== PC 28:3 ==

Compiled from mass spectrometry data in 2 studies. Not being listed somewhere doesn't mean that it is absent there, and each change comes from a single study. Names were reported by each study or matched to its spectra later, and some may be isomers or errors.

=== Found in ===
kidney (Mus musculus): 2 studies
retina (Mus musculus): 1 study
sciatic nerve (Mus musculus): 1 study
blood plasma (Mus musculus): 1 study
lung (Mus musculus): 1 study